# Uncharacterized oxidoreductase YohF (yohF), Escherichia coli

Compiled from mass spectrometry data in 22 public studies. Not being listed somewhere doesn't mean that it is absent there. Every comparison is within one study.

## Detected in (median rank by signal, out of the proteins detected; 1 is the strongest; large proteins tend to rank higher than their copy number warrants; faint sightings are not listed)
cultured cells (Escherichia coli with Escherichia phage hildybeyeler)	no. 840 of 2400 (1 study)
cultured cells	no. 970 of 2100 (15 studies, middle half 730 to 1200)
biofilm	no. 1200 of 2100 (2 studies, 910 to 1500)
cultured cells (Escherichia coli with Escherichia virus T7)	no. 1600 of 2700 (1 study)

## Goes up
nanopillar surface NW-850-5 vs smooth titanium control surface, in Escherichia coli K12 cells recovered from titanium discs after 24 h: 2.1-fold (n=3)
early stationary phase vs exponential phase, in Escherichia coli K-12 DH5α cells grown in M9LB medium: 2-fold (n=3)
Resc4 expression vs natural metC expression, in soluble fraction of E. coli delta metC cells grown in minimal medium to stationary phase: 2.4-fold (n=3)

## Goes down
editing-deficient IleRS vs wild-type IleRS, both with clpB deletion and valine added, in Escherichia coli K-12 cells: 2-fold (n=4)
hfq deletion vs wild type, in Escherichia coli K-12 MG1655 cells grown in Gutnick minimal medium and nitrogen-starved for 24 h: 4.6-fold (n=3)
evolved K4Me2 vs K4e parental strain, during mevalonate production, in engineered formatotrophic Escherichia coli K4 strains carrying the mevalonate pathway plasmid: 2-fold (n=4)
glucose plus casamino acids vs glucose only, strain LY177, in Escherichia coli cells grown in M9 minimal medium: quantified only in LY177 glucose (n=3)

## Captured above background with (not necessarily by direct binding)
Resc4 pull-down vs column without bait, in soluble lysate of Escherichia coli on Ni-NTA columns: quantified only in Resc4 bait (n=2)